# PKS_ER domain-containing protein (LOC100793405), Glycine max [I1LU49]

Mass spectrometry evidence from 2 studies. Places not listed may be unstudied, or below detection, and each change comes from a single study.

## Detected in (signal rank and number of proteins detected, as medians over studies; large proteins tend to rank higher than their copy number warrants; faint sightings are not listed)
- root — #1900 of 5500 (1 study)
- leaf — #2300 of 7200 (1 study)

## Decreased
- roots including hypocotyl of 4-day-old soybean seedlings, cultivar Enrei | flooding (2 days) vs non-flooded, in wild type | 1.6x (n=3)